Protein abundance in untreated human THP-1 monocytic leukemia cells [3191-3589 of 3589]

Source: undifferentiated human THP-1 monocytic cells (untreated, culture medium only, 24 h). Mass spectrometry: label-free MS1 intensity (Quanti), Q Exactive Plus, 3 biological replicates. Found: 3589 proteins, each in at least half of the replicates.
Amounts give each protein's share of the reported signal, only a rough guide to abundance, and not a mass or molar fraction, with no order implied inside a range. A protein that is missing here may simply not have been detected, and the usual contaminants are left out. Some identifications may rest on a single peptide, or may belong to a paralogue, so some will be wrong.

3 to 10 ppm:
symbol	name
41_HUMAN	Protein 4.1
ABCB10	ATP-binding cassette sub-family B member 10, mitochondrial
ACOX1	Peroxisomal acyl-coenzyme A oxidase 1
ACP3	Prostatic acid phosphatase
ACSF2	Medium-chain acyl-CoA ligase ACSF2, mitochondrial
AFTPH	Aftiphilin
AGAP2	Arf-GAP with GTPase, ANK repeat and PH domain-containing protein 2
AIDA	Axin interactor, dorsalization-associated protein
AKT2	RAC-beta serine/threonine-protein kinase
ALDH3A2	Aldehyde dehydrogenase family 3 member A2
ALDH5A1	Succinate-semialdehyde dehydrogenase, mitochondrial
ARFGAP3	ADP-ribosylation factor GTPase-activating protein 3
ARFIP1	Arfaptin-1
ARID3A/ARID3B	AT-rich interactive domain-containing protein 3A
ARIH2	E3 ubiquitin-protein ligase ARIH2
ARL6IP4	ADP-ribosylation factor-like protein 6-interacting protein 4
ARMCX3	Armadillo repeat-containing X-linked protein 3
ASAH1	Acid ceramidase
ATL2	Atlastin-2
ATXN7L3B	Ataxin-7-like protein 3B
B4GALT7	Beta-1,4-galactosyltransferase 7
BABAM1	BRISC and BRCA1-A complex member 1
BAG4	BAG family molecular chaperone regulator 4
BAG5	BAG family molecular chaperone regulator 5
BCAT2	Branched-chain-amino-acid aminotransferase, mitochondrial
BLOC1S3	Biogenesis of lysosome-related organelles complex 1 subunit 3
C12orf57	Protein C10
C3	Complement C3
CARD8	Caspase recruitment domain-containing protein 8
CC2D1A	Coiled-coil and C2 domain-containing protein 1A
CD14	Monocyte differentiation antigen CD14
CDC23	Cell division cycle protein 23 homolog
CELF1	CUGBP Elav-like family member 1
CENPF	Centromere protein F
CETN2	Centrin-2
CKS1B	Cyclin-dependent kinases regulatory subunit 1
CNOT3	CCR4-NOT transcription complex subunit 3
COG4	Conserved oligomeric Golgi complex subunit 4
COG8	Conserved oligomeric Golgi complex subunit 8
COQ5	2-methoxy-6-polyprenyl-1,4-benzoquinol methylase, mitochondrial
CP080_HUMAN	UPF0468 protein C16orf80
CSTF2T	Cleavage stimulation factor subunit 2 tau variant
CTAGE1/MIA2/CTAGE9	cTAGE family member 2
CTCF	Transcriptional repressor CTCF
CTDSPL2	CTD small phosphatase-like protein 2
CYB5R2	NADH-cytochrome b5 reductase 2
DCAF7	DDB1- and CUL4-associated factor 7
DCUN1D5	DCN1-like protein 5
DDX28	Probable ATP-dependent RNA helicase DDX28
DDX54	ATP-dependent RNA helicase DDX54
DDX59	Probable ATP-dependent RNA helicase DDX59
DDX60L	Probable ATP-dependent RNA helicase DDX60-like
DHPS	Deoxyhypusine synthase
DHRS7	Dehydrogenase/reductase SDR family member 7
DHX8	ATP-dependent RNA helicase DHX8
DMAC2L	ATP synthase subunit s, mitochondrial
DMRTA2	Doublesex- and mab-3-related transcription factor A2
DNAH7	Dynein axonemal heavy chain 7
DNAJB3/DNAJB6	DnaJ homolog subfamily B member 3
DOCK5	Dedicator of cytokinesis protein 5
DPYD	Dihydropyrimidine dehydrogenase [NADP(+)]
DTX3L	E3 ubiquitin-protein ligase DTX3L
DUSP12	Dual specificity protein phosphatase 12
E5RK69	Annexin
E7EMP6	UPF0361 protein C3orf37
EDEM3	ER degradation-enhancing alpha-mannosidase-like protein 3
EHBP1L1	EH domain-binding protein 1-like protein 1
EHMT1	Histone-lysine N-methyltransferase EHMT1
ELAC2	Zinc phosphodiesterase ELAC protein 2
ELANE	Neutrophil elastase
EMC3	ER membrane protein complex subunit 3
EMILIN2	EMILIN-2
ETFDH	Electron transfer flavoprotein-ubiquinone oxidoreductase, mitochondrial
EXOC1	Exocyst complex component 1
EXOSC4	Exosome complex component RRP41
F195A_HUMAN	Protein FAM195A
FAHD1	Oxaloacetate tautomerase FAHD1, mitochondrial
FAM120B	Constitutive coactivator of peroxisome proliferator-activated receptor gamma
FBXO28	F-box only protein 28
FIBP	Acidic fibroblast growth factor intracellular-binding protein
FOXJ3	Forkhead box protein J3
FR1OP_HUMAN	FGFR1 oncogene partner
FRG1	Protein FRG1
FRYL	Protein furry homolog-like
G3V1B8	Sjoegren syndrome/scleroderma autoantigen 1
GAGD2_HUMAN	G antigen family D member 2
GALNT1	Polypeptide N-acetylgalactosaminyltransferase 1
GGCX	Vitamin K-dependent gamma-carboxylase
GHDC	GH3 domain-containing protein
GIPC3	PDZ domain-containing protein GIPC3
GIT1	ARF GTPase-activating protein GIT1
GLMN	Glomulin
GNPNAT1	Glucosamine 6-phosphate N-acetyltransferase
GOLPH3	Golgi phosphoprotein 3
GPAT4	Glycerol-3-phosphate acyltransferase 4
GPHN	Gephyrin
H0Y9J1	Collagen type IV alpha-3-binding protein
H3BV68	UPF0505 protein C16orf62
H7BZJ0	Non-syndromic hearing impairment protein 5
H7C0V0	Matrix AAA peptidase interacting protein 1
HACL1	2-hydroxyacyl-CoA lyase 1
HAUS3	HAUS augmin-like complex subunit 3
HDAC6	Protein deacetylase HDAC6
HMG20A	High mobility group protein 20A
HYPK	Huntingtin-interacting protein K
I3L0T6	RNA methyltransferase-like protein 1
INTS2	Integrator complex subunit 2
INTS5	Integrator complex subunit 5
INTS7	Integrator complex subunit 7
IQGAP3	Ras GTPase-activating-like protein IQGAP3
ITCH/WWP1	E3 ubiquitin-protein ligase Itchy homolog
K1468_HUMAN	LisH domain and HEAT repeat-containing protein KIAA1468
K1704_HUMAN	Uncharacterized protein KIAA1704
KAT7	Histone acetyltransferase KAT7
KEAP1	Kelch-like ECH-associated protein 1
KIF15	Kinesin-like protein KIF15
KIF23	Kinesin-like protein KIF23
LARP4B	La-related protein 4B
LIN9	Protein lin-9 homolog
LPL	Lipoprotein lipase
LPXN	Leupaxin
LRRC41	Leucine-rich repeat-containing protein 41
LRRC8A	Volume-regulated anion channel subunit LRRC8A
LRRC8D	Volume-regulated anion channel subunit LRRC8D
LTN1	E3 ubiquitin-protein ligase listerin
M0R011	Atypical kinase COQ8B, mitochondrial
MAEA	E3 ubiquitin-protein transferase MAEA
MAN2B2	Epididymis-specific alpha-mannosidase
MANBA	Beta-mannosidase
MAP2K3	Dual specificity mitogen-activated protein kinase kinase 3
MAP3K4	Mitogen-activated protein kinase kinase kinase 4
MARK2/MARK1/MARK3/…	Serine/threonine-protein kinase MARK2
MARS2	Methionine--tRNA ligase, mitochondrial
MBNL1	Muscleblind-like protein 1
MCAT	Malonyl-CoA-acyl carrier protein transacylase, mitochondrial
MDC1	Mediator of DNA damage checkpoint protein 1
MEA1	Male-enhanced antigen 1
MED23	Mediator of RNA polymerase II transcription subunit 23
MED4	Mediator of RNA polymerase II transcription subunit 4
MEN1	Menin
MFN2	Mitofusin-2
MIER1/LINS1	Mesoderm induction early response protein 1
MITD1	MIT domain-containing protein 1
MMAB	Corrinoid adenosyltransferase MMAB
MRPL17	Large ribosomal subunit protein bL17m
MRPL21	Large ribosomal subunit protein bL21m
MRPL45	Large ribosomal subunit protein mL45
MRPS26	Small ribosomal subunit protein mS26
MRRF	Ribosome-recycling factor, mitochondrial
MTERF3	Transcription termination factor 3, mitochondrial
MTIF2	Translation initiation factor IF-2, mitochondrial
MTM1	Myotubularin
MVD	Diphosphomevalonate decarboxylase
MYO1E	Unconventional myosin-Ie
MZT2A/MZT2B	Mitotic-spindle organizing protein 2A
NACC1	Nucleus accumbens-associated protein 1
NCOA3	Nuclear receptor coactivator 3
NCOR2	Nuclear receptor corepressor 2
NDOR1	NADPH-dependent diflavin oxidoreductase 1
NDUFA7	NADH dehydrogenase [ubiquinone] 1 alpha subcomplex subunit 7
NEDD4	E3 ubiquitin-protein ligase NEDD4
NFIC	Nuclear factor 1 C-type
NFKBIE	NF-kappa-B inhibitor epsilon
NFYC	Nuclear transcription factor Y subunit gamma
NOP14	Nucleolar protein 14
NSMAF	Protein FAN
PAG1	Phosphoprotein associated with glycosphingolipid-enriched microdomains 1
PATL1	Protein PAT1 homolog 1
PCID2	PCI domain-containing protein 2
PDK3	[Pyruvate dehydrogenase (acetyl-transferring)] kinase isozyme 3, mitochondrial
PDPK1/PDPK2P	3-phosphoinositide-dependent protein kinase 1
PDRG1	p53 and DNA damage-regulated protein 1
PHF2/PHF8	Lysine-specific demethylase PHF2
PI4KB	Phosphatidylinositol 4-kinase beta
PIAS2/PIAS1	E3 SUMO-protein ligase PIAS2
PIEZO1	Piezo-type mechanosensitive ion channel component 1
PITHD1	PITH domain-containing protein 1
PLEKHA2	Pleckstrin homology domain-containing family A member 2
PLK1	Serine/threonine-protein kinase PLK1
PNPLA2	Patatin-like phospholipase domain-containing protein 2
POLR2G	DNA-directed RNA polymerase II subunit RPB7
PPP1R12C	Protein phosphatase 1 regulatory subunit 12C
PPP2R5E	Serine/threonine-protein phosphatase 2A 56 kDa regulatory subunit epsilon isoform
PRCP	Lysosomal Pro-X carboxypeptidase
PRIM1	DNA primase small subunit
PRKAB1	5'-AMP-activated protein kinase subunit beta-1
PRKACA	cAMP-dependent protein kinase catalytic subunit alpha
PRMT3	Protein arginine N-methyltransferase 3
PSMB7	Proteasome subunit beta type-7
PTPRE	Receptor-type tyrosine-protein phosphatase epsilon
PXN	Paxillin
QRICH1	Transcriptional regulator QRICH1
QSOX1	Sulfhydryl oxidase 1
RABEP2	Rab GTPase-binding effector protein 2
RAF1/BRAF	RAF proto-oncogene serine/threonine-protein kinase
RAPGEF2/RAPGEF6	Rap guanine nucleotide exchange factor 2
RASSF2	Ras association domain-containing protein 2
RASSF4	Ras association domain-containing protein 4
RBM26	RNA-binding protein 26
RCN2	Reticulocalbin-2
RGS14	Regulator of G-protein signaling 14
RINL	Ras and Rab interactor-like protein
RIOK2	Serine/threonine-protein kinase RIO2
SCO2	Protein SCO2 homolog, mitochondrial
SENP6	Sentrin-specific protease 6
SERPINF1	Pigment epithelium-derived factor
SLC2A9	Solute carrier family 2, facilitated glucose transporter member 9
SLC38A10	Solute carrier family 38 member 10
SMC6	Structural maintenance of chromosomes protein 6
SOWAHD	Ankyrin repeat domain-containing protein SOWAHD
SP1	Transcription factor Sp1
SRC/FYN/LCK/…	Proto-oncogene tyrosine-protein kinase Src
STK24	Serine/threonine-protein kinase 24
STK39	STE20/SPS1-related proline-alanine-rich protein kinase
STX5	Syntaxin-5
SUGP1	SURP and G-patch domain-containing protein 1
SUMF1	Formylglycine-generating enzyme
SYNRG	Synergin gamma
TBC1D10B	TBC1 domain family member 10B
TBK1	Serine/threonine-protein kinase TBK1
TBXAS1	Thromboxane-A synthase
TDP1	Tyrosyl-DNA phosphodiesterase 1
THEM6	Protein THEM6
TIMM17B	Mitochondrial import inner membrane translocase subunit Tim17-B
TMOD1	Tropomodulin-1
TNFAIP8	Tumor necrosis factor alpha-induced protein 8
TNKS1BP1	182 kDa tankyrase-1-binding protein
TOR1AIP2	Torsin-1A-interacting protein 2
TRAF2	TNF receptor-associated factor 2
TRERF1	Transcriptional-regulating factor 1
TRIM56	E3 ubiquitin-protein ligase TRIM56
TXNIP	Thioredoxin-interacting protein
TXNRD2	Thioredoxin reductase 2, mitochondrial
UBP1	Upstream-binding protein 1
UBQLN2	Ubiquilin-2
UBQLN4	Ubiquilin-4
UQCR11	Cytochrome b-c1 complex subunit 10
UTP20	Small subunit processome component 20 homolog
UXS1	UDP-glucuronic acid decarboxylase 1
VAV2	Guanine nucleotide exchange factor VAV2
VIRMA	Protein virilizer homolog
VPS18	Vacuolar protein sorting-associated protein 18 homolog
VPS51	Vacuolar protein sorting-associated protein 51 homolog
YIPF3	Protein YIPF3
YRDC	Threonylcarbamoyl-AMP synthase
ZNF148	Zinc finger protein 148
ZNF217	Zinc finger protein 217
ZNF281	Zinc finger protein 281

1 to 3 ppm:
gene name	protein
AGAP3	Arf-GAP with GTPase, ANK repeat and PH domain-containing protein 3
AKAP8L	A-kinase anchor protein 8-like
ALOX5	Polyunsaturated fatty acid 5-lipoxygenase
AMPD3	AMP deaminase 3
ANKRD17	Ankyrin repeat domain-containing protein 17
AP5Z1	AP-5 complex subunit zeta-1
APOE	Apolipoprotein E
ARFGEF2	Brefeldin A-inhibited guanine nucleotide-exchange protein 2
ARHGAP35	Rho GTPase-activating protein 35
ARID2	AT-rich interactive domain-containing protein 2
ATP2B1	Plasma membrane calcium-transporting ATPase 1
BCAM	Basal cell adhesion molecule
BTAF1	TATA-binding protein-associated factor 172
C2CD5	C2 domain-containing protein 5
C9JJU7	Protein FAM207A
C9JVY5	A-kinase anchor protein 2
CBX8	Chromobox protein homolog 8
CCDC93	Coiled-coil domain-containing protein 93
CD40	Tumor necrosis factor receptor superfamily member 5
CD93	Complement component C1q receptor
CDC123	Translation initiation factor eIF2 assembly protein
CDCA5	Sororin
CDK12	Cyclin-dependent kinase 12
CL029_HUMAN	Uncharacterized protein C12orf29
COG3	Conserved oligomeric Golgi complex subunit 3
COMMD7	COMM domain-containing protein 7
CRNKL1	Crooked neck-like protein 1
CRYBB1	Beta-crystallin B1
CRYBG1	Beta/gamma crystallin domain-containing protein 1
CYB5R4	Cytochrome b5 reductase 4
DAB2IP/RASAL2	Disabled homolog 2-interacting protein
DAXX	Death domain-associated protein 6
DHX16	Pre-mRNA-splicing factor ATP-dependent RNA helicase DHX16
DHX37	Probable ATP-dependent RNA helicase DHX37
DMXL2	DmX-like protein 2
DOK1	Docking protein 1
DTD1	D-aminoacyl-tRNA deacylase 1
E9PL81	Protein slowmo homolog 2
EBI3	Interleukin-27 subunit beta
EEFSEC	Selenocysteine-specific elongation factor
ELL	RNA polymerase II elongation factor ELL
ELOA	Elongin-A
EP400	E1A-binding protein p400
F8W9L6	Processed lymphoid-restricted membrane protein
FOXK2	Forkhead box protein K2
GINS1	DNA replication complex GINS protein PSF1
GSTZ1	Maleylacetoacetate isomerase
GTF2H1	General transcription factor IIH subunit 1
GXYLT1	Glucoside xylosyltransferase 1
H0YCA5	Spermatogenesis-associated protein 5-like protein 1
HDAC3	Histone deacetylase 3
HECTD3	E3 ubiquitin-protein ligase HECTD3
HELZ	Probable helicase with zinc finger domain
HMMR	Hyaluronan mediated motility receptor
INTS10	Integrator complex subunit 10
IREB2	Iron-responsive element-binding protein 2
IWS1	Protein IWS1 homolog
JAK1	Tyrosine-protein kinase JAK1
KDM3A	Lysine-specific demethylase 3A
KIDINS220	Kinase D-interacting substrate of 220 kDa
LAMC1	Laminin subunit gamma-1
LEMD3	Inner nuclear membrane protein Man1
LRCH1	Leucine-rich repeat and calponin homology domain-containing protein 1
LRIF1	Ligand-dependent nuclear receptor-interacting factor 1
MRGBP	MRG/MORF4L-binding protein
MRPS25	Small ribosomal subunit protein mS25
MTCH1	Mitochondrial carrier homolog 1
MX2	Interferon-induced GTP-binding protein Mx2
NEDD1	Protein NEDD1
NFRKB	Nuclear factor related to kappa-B-binding protein
NIP7	60S ribosome subunit biogenesis protein NIP7 homolog
ORC3	Origin recognition complex subunit 3
OTUD4	OTU domain-containing protein 4
PAIP2	Polyadenylate-binding protein-interacting protein 2
PCCA	Propionyl-CoA carboxylase alpha chain, mitochondrial
PDP1	[Pyruvate dehydrogenase [acetyl-transferring]]-phosphatase 1, mitochondrial
PDPR	Pyruvate dehydrogenase phosphatase regulatory subunit, mitochondrial
PHF3	PHD finger protein 3
PIK3CB	Phosphatidylinositol 4,5-bisphosphate 3-kinase catalytic subunit beta isoform
PPAC2_HUMAN	Presqualene diphosphate phosphatase
PPAN	Suppressor of SWI4 1 homolog
PPFIA1	Liprin-alpha-1
RAB7B	Ras-related protein Rab-7b
RASA3	Ras GTPase-activating protein 3
RPAP1	RNA polymerase II-associated protein 1
RPP40	Ribonuclease P protein subunit p40
RPS6KA4	Ribosomal protein S6 kinase alpha-4
RSBN1	Lysine-specific demethylase 9
SAMD9L	Sterile alpha motif domain-containing protein 9-like
SENP3	Sentrin-specific protease 3
SHCBP1	SHC SH2 domain-binding protein 1
SHMT1	Serine hydroxymethyltransferase, cytosolic
SLC4A7	Sodium bicarbonate cotransporter 3
SMARCAL1	SWI/SNF-related matrix-associated actin-dependent regulator of chromatin subfamily A-like protein 1
SMG8	Nonsense-mediated mRNA decay factor SMG8
SPATS2L	SPATS2-like protein
SQLE	Squalene monooxygenase
SRR	Serine racemase
STX18	Syntaxin-18
SZT2/BTRC	KICSTOR complex protein SZT2
TGFB1	Transforming growth factor beta-1 proprotein
THADA	tRNA (32-2'-O)-methyltransferase regulator THADA
THBD	Thrombomodulin
THOC7	THO complex subunit 7
TMEM209	Transmembrane protein 209
TRPV2	Transient receptor potential cation channel subfamily V member 2
TTC27	Tetratricopeptide repeat protein 27
TTK	Dual specificity protein kinase TTK
UBE3C	Ubiquitin-protein ligase E3C
UBE4B	Ubiquitin conjugation factor E4 B
UBXN6	UBX domain-containing protein 6
VPS41	Vacuolar protein sorting-associated protein 41 homolog
WAPL	Wings apart-like protein homolog
WDHD1	WD repeat and HMG-box DNA-binding protein 1
XPO6	Exportin-6
YME1L1	ATP-dependent zinc metalloprotease YME1L1
ZMYND8	MYND-type zinc finger-containing chromatin reader ZMYND8

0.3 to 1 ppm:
gene name	description
ACAD10	Acyl-CoA dehydrogenase family member 10
ACSF3	Malonate--CoA ligase ACSF3, mitochondrial
ANAPC5	Anaphase-promoting complex subunit 5
ARFRP1	ADP-ribosylation factor-related protein 1
ATRX	Transcriptional regulator ATRX
CDCA2	Cell division cycle-associated protein 2
CLIP1/CLIP2	CAP-Gly domain-containing linker protein 1
DLGAP5	Disks large-associated protein 5
DUSP9	Dual specificity protein phosphatase 9
ECSIT	Evolutionarily conserved signaling intermediate in Toll pathway, mitochondrial
EMSY	BRCA2-interacting transcriptional repressor EMSY
GAS6	Growth arrest-specific protein 6
GSTCD	Glutathione S-transferase C-terminal domain-containing protein
IL1B	Interleukin-1 beta
LRCH3	DISP complex protein LRCH3
MMP9	Matrix metalloproteinase-9
NOL10	Nucleolar protein 10
PLXND1	Plexin-D1
RALGAPB	Ral GTPase-activating protein subunit beta
RELB	Transcription factor RelB
SERPINB9	Serpin B9
SLAIN2	SLAIN motif-containing protein 2

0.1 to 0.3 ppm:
gene	description
BOD1L1	Biorientation of chromosomes in cell division protein 1-like 1
C4A/C4B	Complement C4-A
MTMR12	Myotubularin-related protein 12
SAMSN1	SAM domain-containing protein SAMSN-1
SCAF1	Splicing factor, arginine/serine-rich 19
UTP3	Something about silencing protein 10

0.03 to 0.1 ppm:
gene name	protein
HEATR6	HEAT repeat-containing protein 6
HMOX1	Heme oxygenase 1
THBS1	Thrombospondin-1

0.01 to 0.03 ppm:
gene	description
FMOD	Fibromodulin
PARVA	Alpha-parvin

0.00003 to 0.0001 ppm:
* null